# Caenorhabditis elegans rpn-12 – 26S proteasome non-ATPase regulatory subunit 8

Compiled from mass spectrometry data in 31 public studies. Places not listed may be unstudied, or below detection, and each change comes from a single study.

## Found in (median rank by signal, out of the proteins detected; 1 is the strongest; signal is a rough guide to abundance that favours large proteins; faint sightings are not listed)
* embryo: rank 340 of 1900 (1 study)
* dauer larva: rank 470 of 3100 (1 study)
* larva: rank 560 of 3300 (1 study)
* gonad: rank 520 of 2500 (1 study)
* whole body: rank 770 of 5100 (9 studies, middle half 730 to 970)
* gravid adult: rank 680 of 3400 (1 study)
* germline: rank 390 of 720 (1 study)
* whole animal: rank 1000 of 4700 (4 studies, 620 to 2300)
* whole organism: rank 950 of 4100 (6 studies, 740 to 1300)
* L4 larva: rank 950 of 3800 (2 studies, 930 to 980)
* intestine: rank 780 of 2100 (1 study)
* young adult: rank 1200 of 5200 (2 studies, 1100 to 1300)
* adult worm: rank 770 of 2100 (1 study)
* whole worm: rank 740 of 1400 (1 study)

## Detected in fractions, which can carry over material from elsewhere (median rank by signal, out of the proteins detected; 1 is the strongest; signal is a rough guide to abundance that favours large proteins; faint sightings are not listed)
* whole animal, insoluble fraction: rank 750 of 3900 (1 study)
* L4 larva, mitochondria: rank 1200 of 5900 (1 study)
* whole-animal lysate, soluble fraction: rank 1000 of 4000 (1 study)

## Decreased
* day 6 vs day 0, wild type [insoluble protein aggregates from Caenorhabditis elegans]: 2× (n=3)

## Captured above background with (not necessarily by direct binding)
* GCN-1 pull-down vs N2 control [GFP-Trap pull-downs from Caenorhabditis elegans]: 2.7× (n=3)
* Sip1 pull-down vs pre-immune serum control, at 20 °C [antiserum co-immunoprecipitations from lysate of mixed-stage Caenorhabditis elegans worms]: 3.5× (n=3)
* Sip1 pull-down vs pre-immune serum control, at 37 °C [antiserum co-immunoprecipitations from lysate of mixed-stage Caenorhabditis elegans worms]: 2.7× (n=3)
* Hsp16.2 pull-down vs pre-immune serum control, at 37 °C [antiserum co-immunoprecipitations from lysate of mixed-stage Caenorhabditis elegans worms]: 2.7× (n=3)

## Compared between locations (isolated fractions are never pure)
* gonad vs intestine, single-worm tissue [Caenorhabditis elegans]: 1.7× higher (n=6)
* gonad vs intestine, tissue pooled from five worms [Caenorhabditis elegans]: 1.9× higher (n=4)
* gonad vs intestine [Caenorhabditis elegans]: 2.6× higher (n=3)